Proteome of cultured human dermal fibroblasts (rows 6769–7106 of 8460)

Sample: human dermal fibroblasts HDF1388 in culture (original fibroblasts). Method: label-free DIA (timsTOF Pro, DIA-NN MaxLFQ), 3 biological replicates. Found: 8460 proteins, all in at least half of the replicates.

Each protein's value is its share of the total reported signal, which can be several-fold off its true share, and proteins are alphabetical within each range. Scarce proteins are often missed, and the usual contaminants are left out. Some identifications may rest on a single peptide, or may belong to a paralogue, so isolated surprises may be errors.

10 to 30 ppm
- ATP-binding cassette sub-family C member 6 (ABCC6) [O95255]
- Actin-related protein 8 (ACTR8) [Q9H981]
- Probable inactive tRNA-specific adenosine deaminase-like protein 3 (ADAT3) [Q96EY9]
- UDP-N-acetylglucosamine transferase subunit ALG14 (ALG14) [Q96F25]
- Anaphase-promoting complex subunit 10 (ANAPC10) [Q9UM13]
- AP-5 complex subunit mu-1 (AP5M1) [Q9H0R1]
- AP-5 complex subunit zeta-1 (AP5Z1) [O43299]
- Amyloid-beta A4 precursor protein-binding family A member 1 (APBA1) [Q02410]
- AT-rich interactive domain-containing protein 5B (ARID5B) [Q14865]
- Armadillo repeat-containing protein 5 (ARMC5) [Q96C12]
- Arylsulfatase L (ARSL) [P51690]
- Aspartoacylase (ASPA) [P45381]
- Beclin 1-associated autophagy-related key regulator (ATG14) [Q6ZNE5]
- Serine/threonine-protein kinase ATR (ATR) [Q13535]
- Ataxin-7-like protein 2 (ATXN7L2) [Q5T6C5]
- Beta-secretase 1 (BACE1) [P56817]
- BBSome complex member BBS4 (BBS4) [Q96RK4]
- Bridge-like lipid transfer protein family member 1 (BLTP1) [Q2LD37]
- Butyrophilin subfamily 2 member A1 (BTN2A1) [Q7KYR7]
- Butyrophilin subfamily 3 member A1 (BTN3A1) [O00481]
- Uncharacterized protein C11orf96 (C11orf96) [Q7Z7L8]
- UPF0711 protein C18orf21 (C18orf21) [Q32NC0]
- Uncharacterized protein C9orf40 (C9orf40) [Q8IXQ3]
- Splicing factor Cactin (CACTIN) [Q8WUQ7]
- Calcium/calmodulin-dependent protein kinase type 1D (CAMK1D) [Q8IU85]
- Protein CASC3 (CASC3) [O15234]
- 3-oxoacyl-[acyl-carrier-protein] reductase (CBR4) [Q8N4T8]
- Coiled-coil domain-containing protein 167 (CCDC167) [Q9P0B6]
- Centrosomal protein CCDC61 (CCDC61) [Q9Y6R9]
- Coiled-coil domain-containing protein 90B, mitochondrial (CCDC90B) [Q9GZT6]
- CCN family member 3 (CCN3) [P48745]
- Cyclin-H (CCNH) [P51946]
- Serine-rich coiled-coil domain-containing protein 2 (CCSER2) [Q9H7U1]
- Cadherin-related family member 3 (CDHR3) [Q6ZTQ4]
- Centrosomal protein of 89 kDa (CEP89) [Q96ST8]
- Calcium and integrin-binding protein 1 (CIB1) [Q99828]
- Protein capicua homolog (CIC) [Q96RK0]
- Cyclin-dependent kinases regulatory subunit 1 (CKS1B) [P61024]
- Dual specificity protein kinase CLK3 (CLK3) [P49761]
- Clusterin (CLU) [P10909]
- Protein CMSS1 (CMSS1) [Q9BQ75]
- Consortin (CNST) [Q6PJW8]
- Centrobin (CNTROB) [Q8N137]
- Cytochrome c oxidase assembly protein COX16 homolog, mitochondrial (COX16) [Q9P0S2]
- Copine-7 (CPNE7) [Q9UBL6]
- Copine-8 (CPNE8) [Q86YQ8]
- Cysteine-rich motor neuron 1 protein (CRIM1) [Q9NZV1]
- Cold shock domain-containing protein C2 (CSDC2) [Q9Y534]
- Casein kinase I isoform gamma-1 (CSNK1G1) [Q9HCP0]
- Neuferricin (CYB5D2) [Q8WUJ1]
- Cytochrome b5 reductase 4 (CYB5R4) [Q7L1T6]
- Dapper homolog 3 (DACT3) [Q96B18]
- GATOR1 complex protein DEPDC5 (DEPDC5) [O75140]
- Microprocessor complex subunit DGCR8 (DGCR8) [Q8WYQ5]
- ATP synthase subunit s, mitochondrial (DMAC2L) [Q99766]
- DnaJ homolog subfamily B member 14 (DNAJB14) [Q8TBM8]
- Dystrobrevin beta (DTNB) [O60941]
- tRNA-dihydrouridine(16/17) synthase [NAD(P)(+)]-like (DUS1L) [Q6P1R4]
- Dual specificity protein phosphatase 14 (DUSP14) [O95147]
- Cytoplasmic dynein 2 intermediate chain 1 (DYNC2I1) [Q8WVS4]
- Cytoplasmic dynein 2 intermediate chain 2 (DYNC2I2) [Q96EX3]
- Dual specificity tyrosine-phosphorylation-regulated kinase 1A (DYRK1A) [Q13627]
- Polycomb protein EED (EED) [O75530]
- EF-hand calcium-binding domain-containing protein 10 (EFCAB10) [A6NFE3]
- Eukaryotic translation initiation factor 5A-2 (EIF5A2) [Q9GZV4]
- ETS-related transcription factor Elf-1 (ELF1) [P32519]
- Endosome-associated-trafficking regulator 1 (ENTR1) [Q96C92]
- DNA excision repair protein ERCC-6 (ERCC6) [Q03468]
- DNA excision repair protein ERCC-6-like (ERCC6L) [Q2NKX8]
- Limbin (EVC2) [Q86UK5]
- Ena/VASP-like protein (EVL) [Q9UI08]
- Exostosin-like 3 (EXTL3) [O43909]
- Myelin-associated neurite-outgrowth inhibitor (FAM168B) [A1KXE4]
- F-box/WD repeat-containing protein 9 (FBXW9) [Q5XUX1]
- Flavin-containing monooxygenase 5 (FMO5) [P49326]
- Protein furry homolog (FRY) [Q5TBA9]
- Follistatin (FST) [P19883]
- Golgi-associated kinase 1B (GASK1B) [Q6UWH4]
- GATA zinc finger domain-containing protein 1 (GATAD1) [Q8WUU5]
- Ganglioside-induced differentiation-associated protein 1 (GDAP1) [Q8TB36]
- Platelet glycoprotein Ib alpha chain (GP1BA) [P07359]
- Protein Aster-A (GRAMD1A) [Q96CP6]
- Glutathione S-transferase A4 (GSTA4) [O15217]
- Glutathione S-transferase C-terminal domain-containing protein (GSTCD) [Q8NEC7]
- General transcription factor 3C polypeptide 2 (GTF3C2) [Q8WUA4]
- GTP-binding protein 2 (GTPBP2) [Q9BX10]
- Very-long-chain (3R)-3-hydroxyacyl-CoA dehydratase 4 (HACD4) [Q5VWC8]
- Biotin--protein ligase (HLCS) [P50747]
- Interleukin-17 receptor B (IL17RB) [Q9NRM6]
- Phosphatidylinositide phosphatase SAC2 (INPP5F) [Q9Y2H2]
- Integrator complex subunit 12 (INTS12) [Q96CB8]
- Tyrosine-protein kinase JAK2 (JAK2) [O60674]
- Transcription factor JunB (JUNB) [P17275]
- ER lumen protein-retaining receptor 2 (KDELR2) [P33947]
- Lysine-specific histone demethylase 2 (KDM1B) [Q8NB78]
- Lysine-specific demethylase 3A (KDM3A) [Q9Y4C1]
- Uncharacterized protein KIAA0513 (KIAA0513) [O60268]
- Kinesin-like protein KIF7 (KIF7) [Q2M1P5]
- Kinesin light chain 1 (KLC1) [Q07866]
- Krueppel-like factor 13 (KLF13) [Q9Y2Y9]
- Kelch-like protein 5 (KLHL5) [Q96PQ7]
- Histone-lysine N-methyltransferase 2A (KMT2A) [Q03164]
- Laminin subunit alpha-2 (LAMA2) [P24043]
- Protein lin-7 homolog A (LIN7A) [O14910]
- Leiomodin-3 (LMOD3) [Q0VAK6]
- Lon protease homolog 2, peroxisomal (LONP2) [Q86WA8]
- Leucine-rich repeats and immunoglobulin-like domains protein 2 (LRIG2) [O94898]
- Leucine-rich repeat serine/threonine-protein kinase 2 (LRRK2) [Q5S007]
- Mannosyl-oligosaccharide 1,2-alpha-mannosidase IC (MAN1C1) [Q9NR34]
- Mitogen-activated protein kinase 13 (MAPK13) [O15264]
- Microtubule-associated serine/threonine-protein kinase 4 (MAST4) [O15021]
- Membrane-bound transcription factor site-1 protease (MBTPS1) [Q14703]
- Midkine (MDK) [P21741]
- Mediator of RNA polymerase II transcription subunit 22 (MED22) [Q15528]
- Mediator of RNA polymerase II transcription subunit 29 (MED29) [Q9NX70]
- Mediator of RNA polymerase II transcription subunit 9 (MED9) [Q9NWA0]
- Myocyte-specific enhancer factor 2D (MEF2D) [Q14814]
- Methionine aminopeptidase 1D, mitochondrial (METAP1D) [Q6UB28]
- 12S rRNA N(4)-cytidine methyltransferase METTL15 (METTL15) [A6NJ78]
- Melanophilin (MLPH) [Q9BV36]
- Vacuolar fusion protein MON1 homolog A (MON1A) [Q86VX9]
- Metallophosphoesterase 1 (MPPE1) [Q53F39]
- NADH-ubiquinone oxidoreductase chain 3 (MT-ND3) [P03897]
- Mitochondrial ubiquitin ligase activator of NFKB 1 (MUL1) [Q969V5]
- Mitotic-spindle organizing protein 2A (MZT2A) [Q6P582]
- Neurocalcin-delta (NCALD) [P61601]
- Nuclear receptor coactivator 2 (NCOA2) [Q15596]
- Kinetochore protein NDC80 homolog (NDC80) [O14777]
- NADH dehydrogenase [ubiquinone] 1 alpha subcomplex subunit 3 (NDUFA3) [O95167]
- Nuclear envelope integral membrane protein 1 (NEMP1) [O14524]
- Nuclear envelope integral membrane protein 2 (NEMP2) [A6NFY4]
- Nucleolus and neural progenitor protein (NEPRO) [Q6NW34]
- Nuclear factor interleukin-3-regulated protein (NFIL3) [Q16649]
- GATOR1 complex protein NPRL3 (NPRL3) [Q12980]
- Neuropilin-2 (NRP2) [O60462]
- Kinetochore-associated protein NSL1 homolog (NSL1) [Q96IY1]
- Putative methyltransferase NSUN7 (NSUN7) [Q8NE18]
- Diphosphoinositol polyphosphate phosphohydrolase 3-beta (NUDT11) [Q96G61]
- Mitochondrial coenzyme A diphosphatase NUDT8 (NUDT8) [Q8WV74]
- Protein orai-2 (ORAI2) [Q96SN7]
- Origin recognition complex subunit 5 (ORC5) [O43913]
- tRNA N6-adenosine threonylcarbamoyltransferase, mitochondrial (OSGEPL1) [Q9H4B0]
- Programmed cell death 1 ligand 2 (PDCD1LG2) [Q9BQ51]
- Phosphorylase b kinase gamma catalytic chain, skeletal muscle/heart isoform (PHKG1) [Q16816]
- GPI alpha-1,4-mannosyltransferase I, catalytic subunit (PIGM) [Q9H3S5]
- GPI alpha-1,4-mannosyltransferase I, stabilizing subunit (PIGX) [Q8TBF5]
- E3 ubiquitin-protein ligase Praja-2 (PJA2) [O43164]
- Pleckstrin homology domain-containing family G member 5 (PLEKHG5) [O94827]
- Plexin domain-containing protein 1 (PLXDC1) [Q8IUK5]
- Mismatch repair endonuclease PMS2 (PMS2) [P54278]
- Arginine/serine-rich protein PNISR (PNISR) [Q8TF01]
- Calcium-independent phospholipase A2-gamma (PNPLA8) [Q9NP80]
- Protein phosphatase 1 regulatory subunit 37 (PPP1R37) [O75864]
- Serine/threonine-protein kinase D3 (PRKD3) [O94806]
- Mitochondrial ribonuclease P catalytic subunit (PRORP) [O15091]
- Proline-rich protein 12 (PRR12) [Q9ULL5]
- Presenilin-2 (PSEN2) [P49810]
- Pseudouridylate synthase PUS7L (PUS7L) [Q9H0K6]
- Retinoblastoma-like protein 2 (RBL2) [Q08999]
- Calcipressin-1 (RCAN1) [P53805]
- RELT-like protein 1 (RELL1) [Q8IUW5]
- Regulator of G-protein signaling 18 (RGS18) [Q9NS28]
- Guanine nucleotide exchange factor subunit RIC1 (RIC1) [Q4ADV7]
- Ras and Rab interactor 3 (RIN3) [Q8TB24]
- RNA-binding region-containing protein 3 (RNPC3) [Q96LT9]
- RWD domain-containing protein 2B (RWDD2B) [P57060]
- Sterile alpha motif domain-containing protein 7 (SAMD7) [Q7Z3H4]
- Protein SCAI (SCAI) [Q8N9R8]
- S phase cyclin A-associated protein in the endoplasmic reticulum (SCAPER) [Q9BY12]
- Histone-lysine N-methyltransferase SETD1A (SETD1A) [O15047]
- Histone-lysine N-methyltransferase SETDB1 (SETDB1) [Q15047]
- Serine/threonine-protein kinase Sgk3 (SGK3) [Q96BR1]
- Shootin-1 (SHTN1) [A0MZ66]
- Serine/threonine-protein kinase SIK2 (SIK2) [Q9H0K1]
- Excitatory amino acid transporter 3 (SLC1A1) [P43005]
- Organic anion transporter 3 (SLC22A8) [Q8TCC7]
- Glucose-6-phosphate exchanger SLC37A4 (SLC37A4) [O43826]
- Sodium/hydrogen exchanger 9B2 (SLC9B2) [Q86UD5]
- Small acidic protein (SMAP) [O00193]
- SWI/SNF-related matrix-associated actin-dependent regulator of chromatin subfamily A containing DEAD/H box 1 (SMARCAD1) [Q9H4L7]
- Nonsense-mediated mRNA decay factor SMG5 (SMG5) [Q9UPR3]
- Small integral membrane protein 13 (SMIM13) [P0DJ93]
- Smad nuclear-interacting protein 1 (SNIP1) [Q8TAD8]
- Sp110 nuclear body protein (SP110) [Q9HB58]
- Mitochondria-eating protein (SPATA18) [Q8TC71]
- Stabilin-1 (STAB1) [Q9NY15]
- Surfeit locus protein 2 (SURF2) [Q15527]
- KICSTOR complex protein SZT2 (SZT2) [Q5T011]
- Transcription initiation factor TFIID subunit 2 (TAF2) [Q6P1X5]
- Tectonic-1 (TCTN1) [Q2MV58]
- Transducin-like enhancer protein 4 (TLE4) [Q04727]
- Transmembrane and coiled-coil domains protein 1 (TMCC1) [O94876]
- Transmembrane protein 128 (TMEM128) [Q5BJH2]
- Insulin-like growth factor-binding protein 3 receptor (TMEM219) [Q86XT9]
- Transmembrane protein 267 (TMEM267) [Q0VDI3]
- Trimeric intracellular cation channel type B (TMEM38B) [Q9NVV0]
- Activated CDC42 kinase 1 (TNK2) [Q07912]
- Protein-tyrosine sulfotransferase 2 (TPST2) [O60704]
- TP53-regulated inhibitor of apoptosis 1 (TRIAP1) [O43715]
- tRNA-splicing endonuclease subunit Sen15 (TSEN15) [Q8WW01]
- Tetraspanin-13 (TSPAN13) [O95857]
- Tetraspanin-18 (TSPAN18) [Q96SJ8]
- Pre-rRNA-processing protein TSR2 homolog (TSR2) [Q969E8]
- Tumor suppressor candidate gene 1 protein (TUSC1) [Q2TAM9]
- UbiA prenyltransferase domain-containing protein 1 (UBIAD1) [Q9Y5Z9]
- Ufm1-specific protease 1 (UFSP1) [Q6NVU6]
- UBAP1-MVB12-associated (UMA)-domain containing protein 1 (UMAD1) [C9J7I0]
- Regulator of nonsense transcripts 3A (UPF3A) [Q9H1J1]
- Upstream stimulatory factor 2 (USF2) [Q15853]
- Ubiquitin carboxyl-terminal hydrolase 30 (USP30) [Q70CQ3]
- Ubiquitin carboxyl-terminal hydrolase 35 (USP35) [Q9P2H5]
- Ubiquitin carboxyl-terminal hydrolase 46 (USP46) [P62068]
- UDP-glucuronic acid decarboxylase 1 (UXS1) [Q8NBZ7]
- WASP homolog-associated protein with actin, membranes and microtubules (WHAMM) [Q8TF30]
- Protein Wnt-16 (WNT16) [Q9UBV4]
- Protein WWC3 (WWC3) [Q9ULE0]
- Endoribonuclease YbeY (YBEY) [P58557]
- YEATS domain-containing protein 2 (YEATS2) [Q9ULM3]
- YEATS domain-containing protein 4 (YEATS4) [O95619]
- YTH domain-containing family protein 1 (YTHDF1) [Q9BYJ9]
- AN1-type zinc finger protein 6 (ZFAND6) [Q6FIF0]
- Zinc finger C3H1 domain-containing protein (ZFC3H1) [O60293]
- Zinc fingers and homeoboxes protein 2 (ZHX2) [Q9Y6X8]
- Zinc finger MYND domain-containing protein 11 (ZMYND11) [Q15326]
- Zinc finger protein 607 (ZNF607) [Q96SK3]
- Zinc finger protein 711 (ZNF711) [Q9Y462]
- Zinc finger protein 830 (ZNF830) [Q96NB3]
- Zinc finger protein 85 (ZNF85) [Q03923]
- Zinc finger SWIM domain-containing protein 8 (ZSWIM8) [A7E2V4]

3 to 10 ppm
- Actin-related protein 6 (ACTR6) [Q9GZN1]
- A disintegrin and metalloproteinase with thrombospondin motifs 7 (ADAMTS7) [Q9UKP4]
- Adhesion G-protein coupled receptor G1 (ADGRG1) [Q9Y653]
- Angiopoietin-related protein 4 (ANGPTL4) [Q9BY76]
- Ankyrin repeat domain-containing protein 12 (ANKRD12) [Q6UB98]
- Adenomatous polyposis coli protein (APC) [P25054]
- Axin-1 (AXIN1) [O15169]
- Galactosylgalactosylxylosylprotein 3-beta-glucuronosyltransferase 1 (B3GAT1) [Q9P2W7]
- Cholinesterase (BCHE) [P06276]
- Golgin-45 (BLZF1) [Q9H2G9]
- BTB/POZ domain-containing protein 8 (BTBD8) [Q5XKL5]
- BTB/POZ domain-containing protein 9 (BTBD9) [Q96Q07]
- Butyrophilin subfamily 3 member A2 (BTN3A2) [P78410]
- 18S rRNA (guanine-N(7))-methyltransferase (BUD23) [O43709]
- UPF0489 protein C5orf22 (C5orf22) [Q49AR2]
- CDK2-associated and cullin domain-containing protein 1 (CACUL1) [Q86Y37]
- Calcium/calmodulin-dependent protein kinase kinase 1 (CAMKK1) [Q8N5S9]
- Coiled-coil domain-containing protein 102B (CCDC102B) [Q68D86]
- CUB domain-containing protein 1 (CDCP1) [Q9H5V8]
- Centrosomal protein of 192 kDa (CEP192) [Q8TEP8]
- Ciliary microtubule-associated protein 3 (CIMAP3) [Q8TCI5]
- Cip1-interacting zinc finger protein (CIZ1) [Q9ULV3]
- CAP-Gly domain-containing linker protein 4 (CLIP4) [Q8N3C7]
- Clusterin-associated protein 1 (CLUAP1) [Q96AJ1]
- Inactive cytidine monophosphate-N-acetylneuraminic acid hydroxylase (CMAHP) [Q9Y471]
- Contactin-associated protein-like 4 (CNTNAP4) [Q9C0A0]
- Cytochrome c oxidase assembly protein COX11, mitochondrial (COX11) [Q9Y6N1]
- CUE domain-containing protein 2 (CUEDC2) [Q9H467]
- CWF19-like protein 2 (CWF19L2) [Q2TBE0]
- CYFIP-related Rac1 interactor A (CYRIA) [Q9H0Q0]
- Disheveled-associated activator of morphogenesis 1 (DAAM1) [Q9Y4D1]
- DALR anticodon-binding domain-containing protein 3 (DALRD3) [Q5D0E6]
- Death domain-associated protein 6 (DAXX) [Q9UER7]
- DNL-type zinc finger protein (DNLZ) [Q5SXM8]
- Dedicator of cytokinesis protein 4 (DOCK4) [Q8N1I0]
- Diphthine--ammonia ligase (DPH6) [Q7L8W6]
- F-box only protein 44 (FBXO44) [Q9H4M3]
- Fibroleukin (FGL2) [Q14314]
- Folliculin-interacting protein 1 (FNIP1) [Q8TF40]
- Glial fibrillary acidic protein (GFAP) [P14136]
- Glutathione hydrolase 1 proenzyme (GGT1) [P19440]
- Guanylyl cyclase C (GUCY2C) [P25092]
- 3'-5' exoribonuclease HELZ2 (HELZ2) [Q9BYK8]
- Hephaestin (HEPH) [Q9BQS7]
- HSPB1-associated protein 1 (HSPBAP1) [Q96EW2]
- Intraflagellar transport protein 20 homolog (IFT20) [Q8IY31]
- Transcription factor JunD (JUND) [P17535]
- KxDL motif-containing protein 1 (KXD1) [Q9BQD3]
- Beta-1,3-N-acetylglucosaminyltransferase lunatic fringe (LFNG) [Q8NES3]
- Serine/threonine-protein kinase LMTK2 (LMTK2) [Q8IWU2]
- LYR motif-containing protein 9 (LYRM9) [A8MSI8]
- Multiple epidermal growth factor-like domains protein 6 (MEGF6) [O75095]
- Maternal embryonic leucine zipper kinase (MELK) [Q14680]
- Mitochondrial ribosome and complex I assembly factor AltMIEF1 (MIEF1) [L0R8F8]
- Small ribosomal subunit protein uS14m (MRPS14) [O60783]
- Interferon-induced GTP-binding protein Mx1 (MX1) [P20591]
- Unconventional myosin-XIX (MYO19) [Q96H55]
- N-alpha-acetyltransferase 80 (NAA80) [Q93015]
- NGFI-A-binding protein 2 (NAB2) [Q15742]
- Nuclear distribution protein nudE-like 1 (NDEL1) [Q9GZM8]
- Protein naked cuticle homolog 2 (NKD2) [Q969F2]
- Olfactomedin-like protein 2A (OLFML2A) [Q68BL7]
- Polyadenylate-binding protein-interacting protein 2 (PAIP2) [Q9BPZ3]
- Protein mono-ADP-ribosyltransferase PARP9 (PARP9) [Q8IXQ6]
- Peroxisomal membrane protein PEX13 (PEX13) [Q92968]
- N-acetylmuramoyl-L-alanine amidase (PGLYRP2) [Q96PD5]
- Sesquipedalian-1 (PHETA1) [Q8N4B1]
- Phosphatidylinositol 4-kinase type 2-beta (PI4K2B) [Q8TCG2]
- 1-phosphatidylinositol 4,5-bisphosphate phosphodiesterase beta-2 (PLCB2) [Q00722]
- Pleckstrin homology domain-containing family A member 4 (PLEKHA4) [Q9H4M7]
- Patatin-like phospholipase domain-containing protein 4 (PNPLA4) [P41247]
- Putative beta-actin-like protein 3 (POTEKP) [Q9BYX7]
- Receptor-type tyrosine-protein phosphatase eta (PTPRJ) [Q12913]
- 2-phosphoxylose phosphatase 1 (PXYLP1) [Q8TE99]
- Ras-related protein Rap-2a (RAP2A) [P10114]
- Putative ribosome-binding factor A, mitochondrial (RBFA) [Q8N0V3]
- ATP-dependent DNA helicase Q5 (RECQL5) [O94762]
- DNA-binding protein RFX2 (RFX2) [P48378]
- S-adenosylmethionine-dependent nucleotide dehydratase RSAD2 (RSAD2) [Q8WXG1]
- Histone-lysine N-methyltransferase SETMAR (SETMAR) [Q53H47]
- Protein Shroom2 (SHROOM2) [Q13796]
- Sodium-dependent phosphate transporter 2 (SLC20A2) [Q08357]
- Nonsense-mediated mRNA decay factor SMG7 (SMG7) [Q92540]
- Protein sprouty homolog 4 (SPRY4) [Q9C004]
- Stanniocalcin-2 (STC2) [O76061]
- TBC1 domain family member 2A (TBC1D2) [Q9BYX2]
- Dual specificity testis-specific protein kinase 1 (TESK1) [Q15569]
- Threonine synthase-like 1 (THNSL1) [Q8IYQ7]
- Translation machinery-associated protein 16 (TMA16) [Q96EY4]
- Transmembrane protein 106A (TMEM106A) [Q96A25]
- Transmembrane protein 160 (TMEM160) [Q9NX00]
- Meckelin (TMEM67) [Q5HYA8]
- Trinucleotide repeat-containing gene 6A protein (TNRC6A) [Q8NDV7]
- Transmembrane protein adipocyte-associated 1 (TPRA1) [Q86W33]
- Trafficking kinesin-binding protein 2 (TRAK2) [O60296]
- Transcription intermediary factor 1-alpha (TRIM24) [O15164]
- E3 ubiquitin-protein ligase TRIM33 (TRIM33) [Q9UPN9]
- tRNA (adenine(58)-N(1))-methyltransferase, mitochondrial (TRMT61B) [Q9BVS5]
- 18S rRNA aminocarboxypropyltransferase (TSR3) [Q9UJK0]
- Ubiquitin-conjugating enzyme E2 S (UBE2S) [Q16763]
- Transcription cofactor vestigial-like protein 4 (VGLL4) [Q14135]
- WD repeat-containing protein 20 (WDR20) [Q8TBZ3]
- WD repeat-containing protein WRAP73 (WRAP73) [Q9P2S5]
- Palmitoyltransferase ZDHHC4 (ZDHHC4) [Q9NPG8]
- Palmitoyltransferase ZDHHC8 (ZDHHC8) [Q9ULC8]
- Protrudin (ZFYVE27) [Q5T4F4]
- Zinc finger protein 106 (ZNF106) [Q9H2Y7]
- Zinc finger protein 24 (ZNF24) [P17028]
- Putative zinc finger protein 355P (ZNF355P) [Q9NSJ1]